**STR4A (Rhodanese-like domain-containing protein 4A, chloroplastic) in Arabidopsis thaliana**

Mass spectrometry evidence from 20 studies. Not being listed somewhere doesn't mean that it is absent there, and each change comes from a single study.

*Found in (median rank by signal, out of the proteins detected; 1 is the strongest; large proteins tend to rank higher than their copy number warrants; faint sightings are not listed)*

- whole plant [no. 1400 of 7300 (2 studies, 1100 to 1600)]
- leaf [no. 1400 of 3200 (2 studies, 1100 to 1700)]
- seedling [no. 2100 of 4700 (7 studies, 1200 to 3800)]
- rosette [no. 2200 of 4600 (2 studies, 1800 to 2500)]
- leaf epidermis [no. 2600 of 3700 (1 study)]
- shoot [no. 3600 of 5300 (2 studies, 2800 to 4400)]

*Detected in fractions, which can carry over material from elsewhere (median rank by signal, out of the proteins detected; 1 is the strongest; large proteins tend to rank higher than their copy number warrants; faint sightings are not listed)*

- leaf, thylakoid BN-PAGE band 1 [no. 99 of 460 (1 study)]
- shoot, thylakoids [no. 650 of 2600 (1 study)]

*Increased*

- whole seedlings of Arabidopsis thaliana Col-0 grown 3 days in the dark | 24 h white light vs 0 h (etiolated) | 1.6x (n=3)
- whole seedlings of Arabidopsis thaliana Col-0 grown 3 days in the dark | 48 h white light vs 0 h (etiolated) | 2.4x (n=3)
- whole seedlings of Arabidopsis thaliana Col-0 grown 3 days in the dark | 72 h white light vs 0 h (etiolated) | 1.6x (n=3)
- whole seedlings of Arabidopsis thaliana Col-0 grown 3 days in the dark | 96 h white light vs 0 h (etiolated) | 1.8x (n=3)

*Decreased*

- leaves of 28-day-old Arabidopsis thaliana plants | pNHP1 line vs wild type | 1.5x (n=3)
- leaves of 28-day-old Arabidopsis thaliana plants | pNHP2 line vs wild type | 1.7x (n=3)
- seedlings of Arabidopsis thaliana Col-0 | 150 mM NaCl for 2 days vs untreated, in Col-0 | 2.1x (n=3)
- Arabidopsis thaliana Col-0 plants | nitrogen starvation vs control with nitrogen | quantified only in control (n=4)